Sputum proteome of people with cystic fibrosis before elexacaftor/tezacaftor/ivacaftor therapy (rows 1–322 of 2581)

Sputum was collected from people with cystic fibrosis before they started elexacaftor/tezacaftor/ivacaftor, a triple combination of CFTR modulators. Two of the drugs are correctors that help the misfolded chloride channel reach the cell surface, and the third is a potentiator that keeps it open. In cystic fibrosis, faulty CFTR leads to thick airway mucus, chronic infection and persistent neutrophilic inflammation.

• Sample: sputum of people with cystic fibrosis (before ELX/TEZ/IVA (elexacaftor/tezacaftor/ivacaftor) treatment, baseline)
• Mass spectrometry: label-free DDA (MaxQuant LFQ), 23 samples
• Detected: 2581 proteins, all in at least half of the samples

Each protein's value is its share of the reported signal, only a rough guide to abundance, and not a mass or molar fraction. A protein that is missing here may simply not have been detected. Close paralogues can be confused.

rank,gene,protein,abundance (ppm),detected_in
1,S100A9,Protein S100-A9,45000,23/23
2,S100A8,Protein S100-A8,40000,23/23
3,MPO,Myeloperoxidase,30000,23/23
4,DEFA1/DEFA3,Neutrophil defensin 1,28000,23/23
5,LCN2,Neutrophil gelatinase-associated lipocalin,24000,23/23
6,BPIFB1,BPI fold-containing family B member 1,24000,23/23
7,H4C1,Histone H4,23000,23/23
8,IGKC,Immunoglobulin kappa constant,20000,23/23
9,LTF,Lactotransferrin,20000,23/23
10,CTSG,Cathepsin G,20000,23/23
11,IGHA1,Immunoglobulin heavy constant alpha 1,18000,23/23
12,ALB,Albumin,17000,23/23
13,SERPINB1,Leukocyte elastase inhibitor,17000,23/23
14,H2BC14/H2BC15/H2BC9/…,Histone H2B type 1-M,16000,23/23
15,IGHG1,Immunoglobulin heavy constant gamma 1,15000,23/23
16,H2AC14/H2AC12/H2AJ/…,Histone H2A type 1-J,15000,23/23
17,ACTG1,"Actin, cytoplasmic 2",15000,23/23
18,PRTN3,Myeloblastin,14000,23/23
19,AZU1,Azurocidin,14000,23/23
20,PIP,Prolactin-inducible protein,9900,23/23
21,PIGR,Polymeric immunoglobulin receptor,9500,23/23
22,SERPINA1,Alpha-1-antitrypsin,9400,23/23
23,DMBT1,Scavenger receptor cysteine-rich domain-containing protein DMBT1,9200,23/23
24,RNASE3,Eosinophil cationic protein,8700,23/23
25,MUC5B,Mucin-5B,7900,23/23
26,GAPDH,Glyceraldehyde-3-phosphate dehydrogenase,7800,23/23
27,IGHM,Immunoglobulin heavy constant mu,7700,23/23
28,ELANE,Neutrophil elastase,7600,23/23
29,H3C15,Histone H3.2,7400,23/23
30,CAMP,Cathelicidin antimicrobial peptide,7400,23/23
31,IGLC2/IGLC3,Immunoglobulin lambda constant 2,6700,23/23
32,BPI,Bactericidal permeability-increasing protein,6500,23/23
33,IGHG3,Immunoglobulin heavy constant gamma 3,6200,23/23
34,S100P,Protein S100-P,5700,23/23
35,AZGP1,Zinc-alpha-2-glycoprotein,5500,23/23
36,ALOX5AP,Arachidonate 5-lipoxygenase-activating protein,4500,23/23
37,LYZ,Lysozyme C,4500,23/23
38,CEACAM8,Cell adhesion molecule CEACAM8,4500,23/23
39,BPIFB2,BPI fold-containing family B member 2,4400,23/23
40,LCP1,Plastin-2,4400,23/23
41,IGHA2,Immunoglobulin heavy constant alpha 2,4300,23/23
42,BPIFA1,BPI fold-containing family A member 1,4200,23/23
43,ANXA3,Annexin A3,4200,23/23
44,ENO1,Alpha-enolase,4200,23/23
45,PFN1,Profilin-1,3900,23/23
46,ANXA1,Annexin A1,3700,23/23
47,C3,Complement C3,3700,23/23
48,MMP9,Matrix metalloproteinase-9,3600,23/23
49,RAC2,Ras-related C3 botulinum toxin substrate 2,3600,23/23
50,ITGAM,Integrin alpha-M,3500,23/23
51,IGKV2-29,Immunoglobulin kappa variable 2-29,3500,23/23
52,SERPINA3,Alpha-1-antichymotrypsin,3500,23/23
53,JCHAIN,Immunoglobulin J chain,3400,23/23
54,TKT,Transketolase,3400,23/23
55,GCA,Grancalcin,3300,23/23
56,IGHG2,Immunoglobulin heavy constant gamma 2,3200,23/23
57,A2M,Alpha-2-macroglobulin,3200,23/23
58,AMY1A/AMY1C/AMY1B,Alpha-amylase 1A,3100,23/23
59,CANX,Calnexin,3000,23/23
60,GPI,Glucose-6-phosphate isomerase,3000,23/23
61,HBB,Hemoglobin subunit beta,2900,23/23
62,CEACAM5,Cell adhesion molecule CEACAM5,2900,23/23
63,KRT13,"Keratin, type I cytoskeletal 13",2900,23/23
64,CP,Ceruloplasmin,2800,23/23
65,P4HB,Protein disulfide-isomerase,2800,23/23
66,SLC4A2,Anion exchange protein 2,2700,21/23
67,KRT6A,"Keratin, type II cytoskeletal 6A",2600,23/23
68,TUBB4B,Tubulin beta-4B chain,2600,23/23
69,IGHV6-1,Immunoglobulin heavy variable 6-1,2500,23/23
70,S100A12,Protein S100-A12,2500,23/23
71,SLPI,Antileukoproteinase,2500,23/23
72,CYBB,NADPH oxidase 2,2500,23/23
73,PGAM1/PGAM2,Phosphoglycerate mutase 1,2500,23/23
74,CEACAM1,Cell adhesion molecule CEACAM1,2500,23/23
75,CEACAM6,Cell adhesion molecule CEACAM6,2400,23/23
76,KRT4,"Keratin, type II cytoskeletal 4",2400,23/23
77,LCN1,Lipocalin-1,2400,23/23
78,KRT19,"Keratin, type I cytoskeletal 19",2400,23/23
79,PGD,"6-phosphogluconate dehydrogenase, decarboxylating",2400,23/23
80,HP,Haptoglobin,2300,23/23
81,MUC5AC,Mucin-5AC,2300,23/23
82,S100A6,Protein S100-A6,2200,23/23
83,ZG16B,Pancreatic adenocarcinoma up-regulated factor,2100,23/23
84,LDHA,L-lactate dehydrogenase A chain,2100,23/23
85,ITGB2,Integrin beta-2,2100,23/23
86,STOM,Stomatin,2000,23/23
87,ANXA6,Annexin A6,2000,23/23
88,APMAP,Adipocyte plasma membrane-associated protein,2000,23/23
89,TPI1,Triosephosphate isomerase,1900,23/23
90,IMPDH1,Inosine-5'-monophosphate dehydrogenase 1,1900,23/23
91,ANXA11,Annexin A11,1800,23/23
92,PTPN6,Tyrosine-protein phosphatase non-receptor type 6,1800,23/23
93,VIM,Vimentin,1700,23/23
94,PKM,Pyruvate kinase PKM,1700,23/23
95,DOCK8,Dedicator of cytokinesis protein 8,1700,23/23
96,MSN,Moesin,1700,23/23
97,CAP1,Adenylyl cyclase-associated protein 1,1600,23/23
98,ORM1,Alpha-1-acid glycoprotein 1,1600,23/23
99,PLBD1,Phospholipase B-like 1,1600,23/23
100,HPX,Hemopexin,1600,23/23
101,CD63,CD63 antigen,1600,23/23
102,CPNE2,Copine-2,1500,23/23
103,ACTN4,Alpha-actinin-4,1500,23/23
104,CAT,Catalase,1500,23/23
105,TUBA1B,Tubulin alpha-1B chain,1500,23/23
106,PRDX5,"Peroxiredoxin-5, mitochondrial",1400,23/23
107,UBA52/RPS27A/UBB/…,Ubiquitin-ribosomal protein eL40 fusion protein,1400,23/23
108,OLFM4,Olfactomedin-4,1400,23/23
109,MMP8,Neutrophil collagenase,1400,23/23
110,TF,Serotransferrin,1300,23/23
111,PPIA,Peptidyl-prolyl cis-trans isomerase A,1300,23/23
112,S100A11,Protein S100-A11,1300,23/23
113,ANXA5,Annexin A5,1300,23/23
114,GSTP1,Glutathione S-transferase P,1300,23/23
115,CST1,Cystatin-SN,1300,23/23
116,GSN,Gelsolin,1300,23/23
117,HECTD1,E3 ubiquitin-protein ligase HECTD1,1200,23/23
118,TXN,Thioredoxin,1200,23/23
119,EEF1A1/EEF1A1P5,Elongation factor 1-alpha 1,1200,23/23
120,GNAI2,Guanine nucleotide-binding protein G(i) subunit alpha-2,1200,23/23
121,HBA1,Hemoglobin subunit alpha,1200,23/23
122,ARG1,Arginase-1,1200,23/23
123,S100A4,Protein S100-A4,1200,23/23
124,FTH1,Ferritin heavy chain,1200,23/23
125,EIF3A,Eukaryotic translation initiation factor 3 subunit A,1200,23/23
126,LGALS3BP,Galectin-3-binding protein,1200,23/23
127,G6PD,Glucose-6-phosphate 1-dehydrogenase,1100,23/23
128,LAMP2,Lysosome-associated membrane glycoprotein 2,1100,23/23
129,PYGL,"Glycogen phosphorylase, liver form",1100,23/23
130,PGK1,Phosphoglycerate kinase 1,1100,23/23
131,TALDO1,Transaldolase,1100,23/23
132,H3-7,Histone H3-7,1100,23/23
133,SERPINC1,Antithrombin-III,1100,23/23
134,YWHAE,14-3-3 protein epsilon,1100,23/23
135,VPS4B,Vacuolar protein sorting-associated protein 4B,1100,23/23
136,CPNE3,Copine-3,1100,23/23
137,GDI2,Rab GDP dissociation inhibitor beta,1000,23/23
138,CLIC1,Chloride intracellular channel protein 1,1000,23/23
139,RYR2,Ryanodine receptor 2,1000,23/23
140,LDHB,L-lactate dehydrogenase B chain,1000,23/23
141,AKAP6,A-kinase anchor protein 6,980,12/23
142,RETN,Resistin,960,23/23
143,YWHAZ,14-3-3 protein zeta/delta,960,23/23
144,IGKV3D-11/IGKV3-11,Immunoglobulin kappa variable 3D-11,950,23/23
145,UTRN,Utrophin,930,22/23
146,MYH9,Myosin-9,930,23/23
147,LTA4H,Leukotriene A-4 hydrolase,930,23/23
148,SERPING1,Plasma protease C1 inhibitor,900,23/23
149,ARHGDIB,Rho GDP-dissociation inhibitor 2,890,23/23
150,UACA,Uveal autoantigen with coiled-coil domains and ankyrin repeats,890,16/23
151,RAB27A,Ras-related protein Rab-27A,890,23/23
152,RAP1B/RAP1BL,Ras-related protein Rap-1b,890,23/23
153,IGHV3-72,Immunoglobulin heavy variable 3-72,890,23/23
154,BST1,ADP-ribosyl cyclase/cyclic ADP-ribose hydrolase 2,880,23/23
155,PRDX6,Peroxiredoxin-6,880,23/23
156,ALDH1A1,Aldehyde dehydrogenase 1A1,880,23/23
157,PSMA4,Proteasome subunit alpha type-4,880,23/23
158,H2BC21/H2BC3/H2BC17/…,Histone H2B type 2-E,870,14/23
159,HSPA8,Heat shock cognate 71 kDa protein,870,23/23
160,FCGBP,IgGFc-binding protein,860,23/23
161,IGKV3-15/IGKV3D-7/IGKV3-7,Immunoglobulin kappa variable 3-15,840,23/23
162,MNDA,Myeloid cell nuclear differentiation antigen,830,23/23
163,ACTR2,Actin-related protein 2,830,23/23
164,CFL1,Cofilin-1,830,23/23
165,SLC25A3,Solute carrier family 25 member 3,830,23/23
166,PDIA3,Protein disulfide-isomerase A3,820,23/23
167,LEG1,Protein LEG1 homolog,820,23/23
168,SERPINB6,Serpin B6,810,23/23
169,FGB,Fibrinogen beta chain,810,23/23
170,CYBA,Cytochrome b-245 light chain,810,23/23
171,FERMT3,Fermitin family homolog 3,810,23/23
172,HERC4,Probable E3 ubiquitin-protein ligase HERC4,800,18/23
173,ARPC4,Actin-related protein 2/3 complex subunit 4,800,23/23
174,CALM3/CALM2/CALM1,Calmodulin-3,800,23/23
175,RAB1B,Ras-related protein Rab-1B,790,23/23
176,VNN2,Pantetheine hydrolase VNN2,780,23/23
177,MYADM,Myeloid-associated differentiation marker,780,23/23
178,CSTA,Cystatin-A,770,23/23
179,IGKV4-1,Immunoglobulin kappa variable 4-1,760,23/23
180,FTL,Ferritin light chain,750,23/23
181,ATP5F1B,"ATP synthase F(1) complex subunit beta, mitochondrial",740,23/23
182,EPX,Eosinophil peroxidase,740,23/23
183,PNP,Purine nucleoside phosphorylase,740,23/23
184,KRT14,"Keratin, type I cytoskeletal 14",740,23/23
185,HSPA1A/HSPA1B,Heat shock 70 kDa protein 1A,730,23/23
186,RNASE2,Non-secretory ribonuclease,700,23/23
187,SYNE1,Nesprin-1,700,22/23
188,CORO1A,Coronin-1A,700,23/23
189,ANXA4,Annexin A4,680,23/23
190,VAT1,Synaptic vesicle membrane protein VAT-1 homolog,680,23/23
191,MYL6,Myosin light polypeptide 6,670,23/23
192,A1BG,Alpha-1B-glycoprotein,670,23/23
193,CIB1,Calcium and integrin-binding protein 1,660,23/23
194,SLC25A5,ADP/ATP translocase 2,640,23/23
195,IGHG4,Immunoglobulin heavy constant gamma 4,640,23/23
196,CHI3L1,Chitinase-3-like protein 1,640,23/23
197,ATP5F1A,"ATP synthase F(1) complex subunit alpha, mitochondrial",640,23/23
198,MYO1F,Unconventional myosin-If,630,23/23
199,PSAP,Prosaposin,630,23/23
200,CST4,Cystatin-S,630,23/23
201,NAMPT,Nicotinamide phosphoribosyltransferase,630,23/23
202,KRT5,"Keratin, type II cytoskeletal 5",630,23/23
203,PPIB,Peptidyl-prolyl cis-trans isomerase B,630,23/23
204,SERPINB10,Serpin B10,620,23/23
205,UBE2V2,Ubiquitin-conjugating enzyme E2 variant 2,620,23/23
206,FGG,Fibrinogen gamma chain,620,23/23
207,TCN1,Transcobalamin-1,610,23/23
208,PRDX3,"Thioredoxin-dependent peroxide reductase, mitochondrial",610,23/23
209,ALDOA,Fructose-bisphosphate aldolase A,600,23/23
210,PPP1CA,Serine/threonine-protein phosphatase PP1-alpha catalytic subunit,600,23/23
211,GSR,"Glutathione reductase, mitochondrial",600,23/23
212,ALOX5,Polyunsaturated fatty acid 5-lipoxygenase,600,23/23
213,KRT1,"Keratin, type II cytoskeletal 1",600,23/23
214,SQOR,"Sulfide:quinone oxidoreductase, mitochondrial",590,23/23
215,CD47,Leukocyte surface antigen CD47,590,23/23
216,SOD2,"Superoxide dismutase [Mn], mitochondrial",580,23/23
217,CDK5,Cyclin-dependent kinase 5,580,23/23
218,NCF2,Neutrophil cytosol factor 2,580,23/23
219,ALDH2,"Aldehyde dehydrogenase, mitochondrial",580,23/23
220,STXBP2,Syntaxin-binding protein 2,570,23/23
221,CSE1L,Exportin-2,570,23/23
222,MCEMP1,Mast cell-expressed membrane protein 1,560,23/23
223,TUBB,Tubulin beta chain,560,23/23
224,IDH2,"Isocitrate dehydrogenase [NADP], mitochondrial",560,23/23
225,HSP90B1,Endoplasmin,550,23/23
226,ERP29,Endoplasmic reticulum resident protein 29,550,23/23
227,UBA1,Ubiquitin-like modifier-activating enzyme 1,550,23/23
228,CLC,Galectin-10,550,23/23
229,ARPC1B,Actin-related protein 2/3 complex subunit 1B,550,23/23
230,LYN,Tyrosine-protein kinase Lyn,540,23/23
231,MDH2,"Malate dehydrogenase, mitochondrial",530,23/23
232,IGLL5/IGLC1,Immunoglobulin lambda-like polypeptide 5,530,23/23
233,TUFM,"Elongation factor Tu, mitochondrial",530,23/23
234,HSP90AA1,Heat shock protein HSP 90-alpha,520,23/23
235,IGHV3-7,Immunoglobulin heavy variable 3-7,520,23/23
236,IGHV3-74/IGHV3-66/IGHV3-53,Immunoglobulin heavy variable 3-74,520,23/23
237,RP2,Protein XRP2,510,23/23
238,CALML3,Calmodulin-like protein 3,510,23/23
239,MSMB,Beta-microseminoprotein,510,22/23
240,PCBP1,Poly(rC)-binding protein 1,500,23/23
241,RAB7A,Ras-related protein Rab-7a,500,23/23
242,FLNA,Filamin-A,490,23/23
243,TTR,Transthyretin,490,23/23
244,NPM1,Nucleophosmin,490,23/23
245,CAPZA1,F-actin-capping protein subunit alpha-1,480,23/23
246,ACSL1,Long-chain-fatty-acid--CoA ligase 1,480,23/23
247,BPIFA2,BPI fold-containing family A member 2,480,23/23
248,ACAT1,"Acetyl-CoA acetyltransferase, mitochondrial",480,23/23
249,IGKV3-20,Immunoglobulin kappa variable 3-20,480,23/23
250,MT-CO2,Cytochrome c oxidase subunit 2,480,23/23
251,NCF4,Neutrophil cytosol factor 4,480,23/23
252,CYP4F3,Cytochrome P450 4F3,470,23/23
253,RAB6A/RAB6B,Ras-related protein Rab-6A,470,23/23
254,HSPB1,Heat shock protein beta-1,470,23/23
255,HSP90AB1,Heat shock protein HSP 90-beta,460,23/23
256,LRG1,Leucine-rich alpha-2-glycoprotein,460,23/23
257,IGKV2-24/IGKV2D-24,Immunoglobulin kappa variable 2-24,460,22/23
258,FGR,Tyrosine-protein kinase Fgr,460,23/23
259,CDA,Cytidine deaminase,460,23/23
260,RHOA/RHOC,Transforming protein RhoA,460,23/23
261,C4A,Complement C4-A,460,23/23
262,ARF1/ARF3,ADP-ribosylation factor 1,450,23/23
263,ANXA2/ANXA2P2,Annexin A2,450,23/23
264,ACTR3,Actin-related protein 3,450,23/23
265,HSD17B10,3-hydroxyacyl-CoA dehydrogenase type-2,450,23/23
266,HSPD1,"60 kDa heat shock protein, mitochondrial",450,23/23
267,HSPA5,Endoplasmic reticulum chaperone BiP,440,23/23
268,PSMB2,Proteasome subunit beta type-2,440,23/23
269,GSTO1,Glutathione S-transferase omega-1,440,23/23
270,SDCBP,Syntenin-1,430,23/23
271,ARL8A,ADP-ribosylation factor-like protein 8A,430,23/23
272,OSTF1,Osteoclast-stimulating factor 1,430,23/23
273,ETFA,"Electron transfer flavoprotein subunit alpha, mitochondrial",420,23/23
274,ARPC2,Actin-related protein 2/3 complex subunit 2,420,23/23
275,MACROH2A1,Core histone macro-H2A.1,420,23/23
276,STXBP5,Syntaxin-binding protein 5,420,23/23
277,SAE1,SUMO-activating enzyme subunit 1,420,21/23
278,PSMB3,Proteasome subunit beta type-3,420,23/23
279,ARF6,ADP-ribosylation factor 6,420,23/23
280,LPO,Lactoperoxidase,410,23/23
281,TUBA4A,Tubulin alpha-4A chain,400,23/23
282,ERAP1,Endoplasmic reticulum aminopeptidase 1,400,23/23
283,STK4,Serine/threonine-protein kinase 4,390,23/23
284,PRG2,Bone marrow proteoglycan,390,23/23
285,PADI2,Protein-arginine deiminase type-2,380,23/23
286,TIMP1,Metalloproteinase inhibitor 1,380,23/23
287,PDIA6,Protein disulfide-isomerase A6,380,23/23
288,MGAM,Maltase-glucoamylase,380,23/23
289,HK3,Hexokinase-3,380,23/23
290,CDC42,Cell division control protein 42 homolog,370,23/23
291,WDR1,WD repeat-containing protein 1,370,23/23
292,ARHGAP18,Rho GTPase-activating protein 18,370,21/23
293,PRDX2,Peroxiredoxin-2,370,23/23
294,TFF3,Trefoil factor 3,370,20/23
295,CS,"Citrate synthase, mitochondrial",360,23/23
296,CAPN1,Calpain-1 catalytic subunit,360,23/23
297,IQGAP1,Ras GTPase-activating-like protein IQGAP1,350,23/23
298,YWHAB,14-3-3 protein beta/alpha,350,23/23
299,NCF1/NCF1B/NCF1C,Neutrophil cytosol factor 1,350,23/23
300,PSMA6,Proteasome subunit alpha type-6,350,23/23
301,HPRT1,Hypoxanthine-guanine phosphoribosyltransferase,340,23/23
302,EHD1,EH domain-containing protein 1,340,23/23
303,CD177,CD177 antigen,340,20/23
304,KRT6B,"Keratin, type II cytoskeletal 6B",330,22/23
305,SLC2A3/SLC2A14,"Solute carrier family 2, facilitated glucose transporter member 3",330,23/23
306,PRH1,Salivary acidic proline-rich phosphoprotein 1/2,330,23/23
307,CTSS,Cathepsin S,330,23/23
308,PSMA3,Proteasome subunit alpha type-3,330,23/23
309,ACTN1,Alpha-actinin-1,330,23/23
310,CAPNS1,Calpain small subunit 1,330,23/23
311,CALR,Calreticulin,330,23/23
312,MVP,Major vault protein,330,23/23
313,LAMP1,Lysosome-associated membrane glycoprotein 1,330,23/23
314,DYSF,Dysferlin,330,23/23
315,PCBP2,Poly(rC)-binding protein 2,320,23/23
316,CLTC,Clathrin heavy chain 1,320,23/23
317,ARPC3,Actin-related protein 2/3 complex subunit 3,320,23/23
318,PDXK,Pyridoxal kinase,320,23/23
319,EFHD2,EF-hand domain-containing protein D2,320,23/23
320,MDH1,"Malate dehydrogenase, cytoplasmic",320,23/23
321,PGLYRP1,Peptidoglycan recognition protein 1,320,23/23
322,CHIT1,Chitotriosidase-1,320,23/23

The most abundant proteins are mostly neutrophil products: S100A8/S100A9 (calprotectin), myeloperoxidase, defensins, lipocalin-2, cathepsin G, azurocidin, proteinase 3 and elastase, along with histones that likely come from extracellular DNA released by dying neutrophils. Airway secretory proteins such as BPIFB1, MUC5B, PIGR and DMBT1 and immunoglobulins make up much of the rest, as expected for inflamed airway mucus.